Protein content of human ovarian medulla cells cultured as 3D Silk-Ovarioids (1 to 290 of 581)

Somatic cells from the inner ovarian medulla were taken from adults undergoing gender-affirming surgery after androgen treatment. They were seeded onto Biosilk scaffolds, a silk-protein foam. After two weeks attached to the well, the scaffolds were lifted and left to float, compacting into three-dimensional Silk-Ovarioids that were cultured for 42 days in serum-containing medium. The medulla normally holds the ovary's larger vessels, nerves and stroma.

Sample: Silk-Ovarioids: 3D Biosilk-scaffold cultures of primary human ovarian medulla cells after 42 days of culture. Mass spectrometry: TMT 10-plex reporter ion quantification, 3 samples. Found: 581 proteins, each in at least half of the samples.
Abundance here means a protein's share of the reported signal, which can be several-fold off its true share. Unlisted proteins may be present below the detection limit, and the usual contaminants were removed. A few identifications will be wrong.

1. MYH9 Myosin-9 [P35579]; 40000 ppm
2. FLNA Filamin-A [P21333]; 28000 ppm
3. MYH10 Myosin-10 [P35580]; 25000 ppm
4. VIM Vimentin [P08670]; 21000 ppm
5. LMNA Prelamin-A/C [P02545]; 19000 ppm
6. FN1 Fibronectin [P02751]; 19000 ppm
7. AHNAK Neuroblast differentiation-associated protein AHNAK [Q09666]; 19000 ppm
8. ANXA2 Annexin A2 [P07355]; 16000 ppm
9. HSPA5 Endoplasmic reticulum chaperone BiP [P11021]; 15000 ppm
10. TNC Tenascin [P24821]; 13000 ppm
11. ACTA2 Actin, aortic smooth muscle [P62736]; 12000 ppm
12. PLEC Plectin [Q15149]; 12000 ppm
13. ANXA5 Annexin A5 [P08758]; 11000 ppm
14. ACTN4 Alpha-actinin-4 [O43707]; 11000 ppm
15. TPM4 Tropomyosin alpha-4 chain [P67936]; 11000 ppm
16. ANXA6 Annexin A6 [P08133]; 10000 ppm
17. ACTN1 Alpha-actinin-1 [P12814]; 9400 ppm
18. HSP90B1 Endoplasmin [P14625]; 9000 ppm
19. HSPA8 Heat shock cognate 71 kDa protein [P11142]; 8400 ppm
20. PPIB Peptidyl-prolyl cis-trans isomerase B [P23284]; 8400 ppm
21. CALD1 Caldesmon [Q05682]; 8200 ppm
22. PKM Pyruvate kinase PKM [P14618]; 8200 ppm
23. P4HB Protein disulfide-isomerase [P07237]; 7700 ppm
24. COL1A1 Collagen alpha-1(I) chain [P02452]; 7600 ppm
25. HTRA1 Serine protease HTRA1 [Q92743]; 7200 ppm
26. MYH11 Myosin-11 [P35749]; 7000 ppm
27. COL1A2 Collagen alpha-2(I) chain [P08123]; 6900 ppm
28. HSPG2 Basement membrane-specific heparan sulfate proteoglycan core protein [P98160]; 6700 ppm
29. SERPINH1 Serpin H1 [P50454]; 6300 ppm
30. CALM3 Calmodulin-3 [P0DP25]; 6200 ppm
31. TPM1 Tropomyosin alpha-1 chain [P09493]; 6100 ppm
32. PSAP Prosaposin [P07602]; 5900 ppm
33. VCAN Versican core protein [P13611]; 5700 ppm
34. THBS1 Thrombospondin-1 [P07996]; 5500 ppm
35. TAGLN Transgelin [Q01995]; 5500 ppm
36. MYL6 Myosin light polypeptide 6 [P60660]; 5400 ppm
37. CALU Calumenin [O43852]; 5400 ppm
38. PDIA3 Protein disulfide-isomerase A3 [P30101]; 5100 ppm
39. TUBA1B Tubulin alpha-1B chain [P68363]; 5100 ppm
40. CTSD Cathepsin D [P07339]; 5100 ppm
41. CALR Calreticulin [P27797]; 5000 ppm
42. MSN Moesin [P26038]; 4700 ppm
43. HNRNPA1 Heterogeneous nuclear ribonucleoprotein A1 [P09651]; 4600 ppm
44. HSP90AB1 Heat shock protein HSP 90-beta [P08238]; 4600 ppm
45. ENO1 Alpha-enolase [P06733]; 4500 ppm
46. NCL Nucleolin [P19338]; 4500 ppm
47. ANXA1 Annexin A1 [P04083]; 4400 ppm
48. RRBP1 Ribosome-binding protein 1 [Q9P2E9]; 4300 ppm
49. H1-4 Histone H1.4 [P10412]; 4300 ppm
50. CAVIN1 Caveolae-associated protein 1 [Q6NZI2]; 4200 ppm
51. COL3A1 Collagen alpha-1(III) chain [P02461]; 4200 ppm
52. EEF1A1 Elongation factor 1-alpha 1 [P68104]; 4100 ppm
53. MYL12B Myosin regulatory light chain 12B [O14950]; 4100 ppm
54. TPI1 Triosephosphate isomerase [P60174]; 4000 ppm
55. TUBB Tubulin beta chain [P07437]; 4000 ppm
56. RCN1 Reticulocalbin-1 [Q15293]; 3900 ppm
57. VCL Vinculin [P18206]; 3900 ppm
58. GSN Gelsolin [P06396]; 3800 ppm
59. CKAP4 Cytoskeleton-associated protein 4 [Q07065]; 3700 ppm
60. S100A11 Protein S100-A11 [P31949]; 3700 ppm
61. CFL1 Cofilin-1 [P23528]; 3600 ppm
62. CTSB Cathepsin B [P07858]; 3600 ppm
63. PPIA Peptidyl-prolyl cis-trans isomerase A [P62937]; 3600 ppm
64. GAPDH Glyceraldehyde-3-phosphate dehydrogenase [P04406]; 3500 ppm
65. FBN1 Fibrillin-1 [P35555]; 3400 ppm
66. ITGB1 Integrin beta-1 [P05556]; 3400 ppm
67. HEXB Beta-hexosaminidase subunit beta [P07686]; 3400 ppm
68. ATP5F1A ATP synthase F(1) complex subunit alpha, mitochondrial [P25705]; 3400 ppm
69. FKBP10 Peptidyl-prolyl cis-trans isomerase FKBP10 [Q96AY3]; 3300 ppm
70. H2BC12 Histone H2B type 1-K [O60814]; 3300 ppm
71. ATP5F1B ATP synthase F(1) complex subunit beta, mitochondrial [P06576]; 3200 ppm
72. HNRNPA2B1 Heterogeneous nuclear ribonucleoproteins A2/B1 [P22626]; 3200 ppm
73. HNRNPK Heterogeneous nuclear ribonucleoprotein K [P61978]; 3100 ppm
74. ALDOA Fructose-bisphosphate aldolase A [P04075]; 3100 ppm
75. HNRNPC Heterogeneous nuclear ribonucleoproteins C1/C2 [P07910]; 3000 ppm
76. TAGLN2 Transgelin-2 [P37802]; 3000 ppm
77. PRDX1 Peroxiredoxin-1 [Q06830]; 3000 ppm
78. VCP Transitional endoplasmic reticulum ATPase [P55072]; 2900 ppm
79. P4HA1 Prolyl 4-hydroxylase subunit alpha-1 [P13674]; 2900 ppm
80. TLN1 Talin-1 [Q9Y490]; 2900 ppm
81. EFEMP1 EGF-containing fibulin-like extracellular matrix protein 1 [Q12805]; 2800 ppm
82. CLTC Clathrin heavy chain 1 [Q00610]; 2800 ppm
83. ACTB Actin, cytoplasmic 1 [P60709]; 2800 ppm
84. PFN1 Profilin-1 [P07737]; 2700 ppm
85. FAP Prolyl endopeptidase FAP [Q12884]; 2700 ppm
86. H4C1 Histone H4 [P62805]; 2700 ppm
87. SYNCRIP Heterogeneous nuclear ribonucleoprotein Q [O60506]; 2700 ppm
88. TGFBI Transforming growth factor-beta-induced protein ig-h3 [Q15582]; 2700 ppm
89. HSPD1 60 kDa heat shock protein, mitochondrial [P10809]; 2700 ppm
90. CLU Clusterin [P10909]; 2600 ppm
91. CSRP1 Cysteine and glycine-rich protein 1 [P21291]; 2600 ppm
92. SERPINE2 Glia-derived nexin [P07093]; 2600 ppm
93. SPTAN1 Spectrin alpha chain, non-erythrocytic 1 [Q13813]; 2600 ppm
94. EMILIN1 EMILIN-1 [Q9Y6C2]; 2600 ppm
95. YWHAG 14-3-3 protein gamma [P61981]; 2500 ppm
96. LTBP2 Latent-transforming growth factor beta-binding protein 2 [Q14767]; 2500 ppm
97. GNS N-acetylglucosamine-6-sulfatase [P15586]; 2400 ppm
98. ANXA4 Annexin A4 [P09525]; 2400 ppm
99. NPM1 Nucleophosmin [P06748]; 2400 ppm
100. PGK1 Phosphoglycerate kinase 1 [P00558]; 2400 ppm
101. PLS3 Plastin-3 [P13797]; 2400 ppm
102. MGP Matrix Gla protein [P08493]; 2400 ppm
103. LASP1 LIM and SH3 domain protein 1 [Q14847]; 2300 ppm
104. CNN1 Calponin-1 [P51911]; 2300 ppm
105. LAMP1 Lysosome-associated membrane glycoprotein 1 [P11279]; 2300 ppm
106. MVP Major vault protein [Q14764]; 2300 ppm
107. TXNDC5 Thioredoxin domain-containing protein 5 [Q8NBS9]; 2300 ppm
108. LGALS3BP Galectin-3-binding protein [Q08380]; 2300 ppm
109. PRKCSH Glucosidase 2 subunit beta [P14314]; 2200 ppm
110. LAMC1 Laminin subunit gamma-1 [P11047]; 2200 ppm
111. SPARC SPARC [P09486]; 2200 ppm
112. CTTN Src substrate cortactin [Q14247]; 2200 ppm
113. HNRNPD Heterogeneous nuclear ribonucleoprotein D0 [Q14103]; 2200 ppm
114. EEF2 Elongation factor 2 [P13639]; 2200 ppm
115. MMP14 Matrix metalloproteinase-14 [P50281]; 2200 ppm
116. YWHAE 14-3-3 protein epsilon [P62258]; 2200 ppm
117. LGALS1 Galectin-1 [P09382]; 2100 ppm
118. NPC2 NPC intracellular cholesterol transporter 2 [P61916]; 2100 ppm
119. DPYSL3 Dihydropyrimidinase-related protein 3 [Q14195]; 2100 ppm
120. TKT Transketolase [P29401]; 2000 ppm
121. H1-5 Histone H1.5 [P16401]; 2000 ppm
122. RCN3 Reticulocalbin-3 [Q96D15]; 2000 ppm
123. COL15A1 Collagen alpha-1(XV) chain [P39059]; 2000 ppm
124. TIMP1 Metalloproteinase inhibitor 1 [P01033]; 2000 ppm
125. PABPC1 Polyadenylate-binding protein 1 [P11940]; 2000 ppm
126. ANGPTL2 Angiopoietin-related protein 2 [Q9UKU9]; 2000 ppm
127. PLBD2 Putative phospholipase B-like 2 [Q8NHP8]; 2000 ppm
128. HSPA1B Heat shock 70 kDa protein 1B [P0DMV9]; 1900 ppm
129. LDHA L-lactate dehydrogenase A chain [P00338]; 1900 ppm
130. BASP1 Brain acid soluble protein 1 [P80723]; 1900 ppm
131. PDLIM7 PDZ and LIM domain protein 7 [Q9NR12]; 1900 ppm
132. H1-0 Histone H1.0 [P07305]; 1900 ppm
133. PDLIM5 PDZ and LIM domain protein 5 [Q96HC4]; 1900 ppm
134. GSTP1 Glutathione S-transferase P [P09211]; 1900 ppm
135. NME2 Nucleoside diphosphate kinase B [P22392]; 1800 ppm
136. HSPB1 Heat shock protein beta-1 [P04792]; 1800 ppm
137. HMGB1 High mobility group protein B1 [P09429]; 1800 ppm
138. POSTN Periostin [Q15063]; 1800 ppm
139. COL6A3 Collagen alpha-3(VI) chain [P12111]; 1800 ppm
140. UCHL1 Ubiquitin carboxyl-terminal hydrolase isozyme L1 [P09936]; 1800 ppm
141. PDIA4 Protein disulfide-isomerase A4 [P13667]; 1800 ppm
142. PRDX3 Thioredoxin-dependent peroxide reductase, mitochondrial [P30048]; 1800 ppm
143. LMNB2 Lamin-B2 [Q03252]; 1700 ppm
144. SCARB2 Lysosome membrane protein 2 [Q14108]; 1700 ppm
145. PEBP1 Phosphatidylethanolamine-binding protein 1 [P30086]; 1700 ppm
146. MYDGF Myeloid-derived growth factor [Q969H8]; 1700 ppm
147. FBLN1 Fibulin-1 [P23142]; 1700 ppm
148. RBMX RNA-binding motif protein, X chromosome [P38159]; 1600 ppm
149. TXN Thioredoxin [P10599]; 1600 ppm
150. UBA1 Ubiquitin-like modifier-activating enzyme 1 [P22314]; 1600 ppm
151. H3C1 Histone H3.1 [P68431]; 1600 ppm
152. HNRNPA3 Heterogeneous nuclear ribonucleoprotein A3 [P51991]; 1600 ppm
153. NUCB1 Nucleobindin-1 [Q02818]; 1600 ppm
154. MARCKS Myristoylated alanine-rich C-kinase substrate [P29966]; 1600 ppm
155. H2AX Histone H2AX [P16104]; 1600 ppm
156. LRP1 Prolow-density lipoprotein receptor-related protein 1 [Q07954]; 1600 ppm
157. MAP4 Microtubule-associated protein 4 [P27816]; 1600 ppm
158. FBLN2 Fibulin-2 [P98095]; 1500 ppm
159. YWHAZ 14-3-3 protein zeta/delta [P63104]; 1500 ppm
160. RPLP2 Large ribosomal subunit protein P2 [P05387]; 1500 ppm
161. SRSF1 Serine/arginine-rich splicing factor 1 [Q07955]; 1500 ppm
162. PRDX2 Peroxiredoxin-2 [P32119]; 1500 ppm
163. HYOU1 Hypoxia up-regulated protein 1 [Q9Y4L1]; 1500 ppm
164. THBS2 Thrombospondin-2 [P35442]; 1500 ppm
165. MDH2 Malate dehydrogenase, mitochondrial [P40926]; 1500 ppm
166. TGM2 Protein-glutamine gamma-glutamyltransferase 2 [P21980]; 1500 ppm
167. PLIN3 Perilipin-3 [O60664]; 1500 ppm
168. CLTA Clathrin light chain A [P09496]; 1500 ppm
169. RPS19 Small ribosomal subunit protein eS19 [P39019]; 1500 ppm
170. RPS27A Ubiquitin-ribosomal protein eS31 fusion protein [P62979]; 1500 ppm
171. GANAB Neutral alpha-glucosidase AB [Q14697]; 1500 ppm
172. ARHGDIA Rho GDP-dissociation inhibitor 1 [P52565]; 1500 ppm
173. SOD1 Superoxide dismutase [Cu-Zn] [P00441]; 1400 ppm
174. COL12A1 Collagen alpha-1(XII) chain [Q99715]; 1400 ppm
175. PTBP1 Polypyrimidine tract-binding protein 1 [P26599]; 1400 ppm
176. RPL23A Large ribosomal subunit protein uL23 [P62750]; 1400 ppm
177. CANX Calnexin [P27824]; 1400 ppm
178. APOE Apolipoprotein E [P02649]; 1400 ppm
179. HSPA9 Stress-70 protein, mitochondrial [P38646]; 1300 ppm
180. GPI Glucose-6-phosphate isomerase [P06744]; 1300 ppm
181. CAP1 Adenylyl cyclase-associated protein 1 [Q01518]; 1300 ppm
182. NUCB2 Nucleobindin-2 [P80303]; 1300 ppm
183. HEXA Beta-hexosaminidase subunit alpha [P06865]; 1300 ppm
184. SH3BGRL Adapter SH3BGRL [O75368]; 1300 ppm
185. GAA Lysosomal alpha-glucosidase [P10253]; 1300 ppm
186. LGALS3 Galectin-3 [P17931]; 1200 ppm
187. VDAC1 Non-selective voltage-gated ion channel VDAC1 [P21796]; 1200 ppm
188. SPTBN1 Spectrin beta chain, non-erythrocytic 1 [Q01082]; 1200 ppm
189. MYOF Myoferlin [Q9NZM1]; 1200 ppm
190. SLC25A5 ADP/ATP translocase 2 [P05141]; 1200 ppm
191. SFRP4 Secreted frizzled-related protein 4 [Q6FHJ7]; 1200 ppm
192. NAGLU Alpha-N-acetylglucosaminidase [P54802]; 1200 ppm
193. RAB1A Ras-related protein Rab-1A [P62820]; 1100 ppm
194. CTSA Lysosomal protective protein [P10619]; 1100 ppm
195. MANF Mesencephalic astrocyte-derived neurotrophic factor [P55145]; 1100 ppm
196. FUBP1 Far upstream element-binding protein 1 [Q96AE4]; 1100 ppm
197. COL6A1 Collagen alpha-1(VI) chain [P12109]; 1100 ppm
198. CAPZB F-actin-capping protein subunit beta [P47756]; 1100 ppm
199. ERP29 Endoplasmic reticulum resident protein 29 [P30040]; 1100 ppm
200. HSP90AA1 Heat shock protein HSP 90-alpha [P07900]; 1100 ppm
201. HDLBP Vigilin [Q00341]; 1100 ppm
202. SFPQ Splicing factor, proline- and glutamine-rich [P23246]; 1100 ppm
203. COL6A2 Collagen alpha-2(VI) chain [P12110]; 1100 ppm
204. SEPTIN11 Septin-11 [Q9NVA2]; 1100 ppm
205. RACK1 Small ribosomal subunit protein RACK1 [P63244]; 1100 ppm
206. FHL2 Four and a half LIM domains protein 2 [Q14192]; 1100 ppm
207. CNN3 Calponin-3 [Q15417]; 1100 ppm
208. FLNC Filamin-C [Q14315]; 1100 ppm
209. GLB1 Beta-galactosidase [P16278]; 1100 ppm
210. MFAP4 Microfibril-associated glycoprotein 4 [P55083]; 1100 ppm
211. ZYX Zyxin [Q15942]; 1000 ppm
212. HSPE1 10 kDa heat shock protein, mitochondrial [P61604]; 1000 ppm
213. P4HA2 Prolyl 4-hydroxylase subunit alpha-2 [O15460]; 1000 ppm
214. PALLD Palladin [Q8WX93]; 1000 ppm
215. PDIA6 Protein disulfide-isomerase A6 [Q15084]; 1000 ppm
216. S100A10 Protein S100-A10 [P60903]; 1000 ppm
217. RPS21 Small ribosomal subunit protein eS21 [P63220]; 1000 ppm
218. S100A6 Protein S100-A6 [P06703]; 1000 ppm
219. HNRNPM Heterogeneous nuclear ribonucleoprotein M [P52272]; 1000 ppm
220. APP Amyloid-beta precursor protein [P05067]; 1000 ppm
221. ARF3 ADP-ribosylation factor 3 [P61204]; 990 ppm
222. HNRNPR Heterogeneous nuclear ribonucleoprotein R [O43390]; 980 ppm
223. H2AZ1 Histone H2A.Z [P0C0S5]; 970 ppm
224. CCDC80 Coiled-coil domain-containing protein 80 [Q76M96]; 970 ppm
225. RPL17 Large ribosomal subunit protein uL22 [P18621]; 960 ppm
226. PDLIM3 PDZ and LIM domain protein 3 [Q53GG5]; 950 ppm
227. IGFBP7 Insulin-like growth factor-binding protein 7 [Q16270]; 950 ppm
228. SEPTIN7 Septin-7 [Q16181]; 940 ppm
229. IGFBP5 Insulin-like growth factor-binding protein 5 [P24593]; 930 ppm
230. BGN Biglycan [P21810]; 930 ppm
231. MYLK Myosin light chain kinase, smooth muscle [Q15746]; 920 ppm
232. SOD3 Extracellular superoxide dismutase [Cu-Zn] [P08294]; 920 ppm
233. RPL4 Large ribosomal subunit protein uL4 [P36578]; 920 ppm
234. FHL1 Four and a half LIM domains protein 1 [Q13642]; 920 ppm
235. EIF4A1 Eukaryotic initiation factor 4A-I [P60842]; 920 ppm
236. LDHB L-lactate dehydrogenase B chain [P07195]; 910 ppm
237. EEF1D Elongation factor 1-delta [P29692]; 910 ppm
238. XRCC6 X-ray repair cross-complementing protein 6 [P12956]; 910 ppm
239. NID2 Nidogen-2 [Q14112]; 900 ppm
240. ACAN Aggrecan core protein [P16112]; 900 ppm
241. RPSA Small ribosomal subunit protein uS2 [P08865]; 890 ppm
242. LTBP1 Latent-transforming growth factor beta-binding protein 1 [Q14766]; 890 ppm
243. DPYSL2 Dihydropyrimidinase-related protein 2 [Q16555]; 880 ppm
244. PDLIM1 PDZ and LIM domain protein 1 [O00151]; 880 ppm
245. SEPTIN2 Septin-2 [Q15019]; 880 ppm
246. ANP32A Acidic leucine-rich nuclear phosphoprotein 32 family member A [P39687]; 880 ppm
247. SET Protein SET [Q01105]; 880 ppm
248. RAD23B UV excision repair protein RAD23 homolog B [P54727]; 870 ppm
249. IGFBP3 Insulin-like growth factor-binding protein 3 [P17936]; 870 ppm
250. DSTN Destrin [P60981]; 870 ppm
251. SEC31A Protein transport protein Sec31A [O94979]; 860 ppm
252. SERBP1 SERPINE1 mRNA-binding protein 1 [Q8NC51]; 860 ppm
253. RPL12 Large ribosomal subunit protein uL11 [P30050]; 860 ppm
254. RPN1 Dolichyl-diphosphooligosaccharide--protein glycosyltransferase subunit 1 [P04843]; 850 ppm
255. LRPAP1 Alpha-2-macroglobulin receptor-associated protein [P30533]; 840 ppm
256. HLA-A HLA class I histocompatibility antigen, A alpha chain [P04439]; 840 ppm
257. RPS3 Small ribosomal subunit protein uS3 [P23396]; 840 ppm
258. SSB Lupus La protein [P05455]; 840 ppm
259. RPLP0 Large ribosomal subunit protein uL10 [P05388]; 840 ppm
260. ADH5 Alcohol dehydrogenase class-3 [P11766]; 830 ppm
261. RPL13 Large ribosomal subunit protein eL13 [P26373]; 820 ppm
262. HDGF Hepatoma-derived growth factor [P51858]; 810 ppm
263. WDR1 WD repeat-containing protein 1 [O75083]; 810 ppm
264. LAMB1 Laminin subunit beta-1 [P07942]; 810 ppm
265. THY1 Thy-1 membrane glycoprotein [P04216]; 810 ppm
266. RPL7A Large ribosomal subunit protein eL8 [P62424]; 810 ppm
267. TMOD3 Tropomodulin-3 [Q9NYL9]; 810 ppm
268. YWHAB 14-3-3 protein beta/alpha [P31946]; 800 ppm
269. TPP1 Tripeptidyl-peptidase 1 [O14773]; 800 ppm
270. HNRNPU Heterogeneous nuclear ribonucleoprotein U [Q00839]; 790 ppm
271. SOD2 Superoxide dismutase [Mn], mitochondrial [P04179]; 790 ppm
272. IQGAP1 Ras GTPase-activating-like protein IQGAP1 [P46940]; 790 ppm
273. ERP44 Endoplasmic reticulum resident protein 44 [Q9BS26]; 780 ppm
274. P3H1 Prolyl 3-hydroxylase 1 [Q32P28]; 780 ppm
275. LRRC59 Leucine-rich repeat-containing protein 59 [Q96AG4]; 780 ppm
276. YBX3 Y-box-binding protein 3 [P16989]; 780 ppm
277. RPL3 Large ribosomal subunit protein uL3 [P39023]; 780 ppm
278. H2BC11 Histone H2B type 1-J [P06899]; 770 ppm
279. FTH1 Ferritin heavy chain [P02794]; 770 ppm
280. TXNRD1 Thioredoxin reductase 1, cytoplasmic [Q16881]; 760 ppm
281. TPT1 Translationally-controlled tumor protein [P13693]; 760 ppm
282. H2AC4 Histone H2A type 1-B/E [P04908]; 760 ppm
283. STIP1 Stress-induced-phosphoprotein 1 [P31948]; 760 ppm
284. RAP1B Ras-related protein Rap-1b [P61224]; 750 ppm
285. RPL11 Large ribosomal subunit protein uL5 [P62913]; 750 ppm
286. RPN2 Dolichyl-diphosphooligosaccharide--protein glycosyltransferase subunit 2 [P04844]; 740 ppm
287. RPS7 Small ribosomal subunit protein eS7 [P62081]; 740 ppm
288. PTMA Prothymosin alpha [P06454]; 730 ppm
289. COX5B Cytochrome c oxidase subunit 5B, mitochondrial [P10606]; 730 ppm
290. SH3BGRL3 SH3 domain-binding glutamic acid-rich-like protein 3 [Q9H299]; 730 ppm

This profile is led by non-muscle myosins, filamin A, vimentin, fibronectin, tenascin and type I and III collagens, the signature of matrix-producing stromal cells. Smooth-muscle actin, myosin-11 and transgelin point to contractile perivascular or myofibroblast-like cells. Versican, the basement-membrane proteoglycan perlecan and the collagen chaperone serpin H1 reflect the matrix these cells deposit in culture.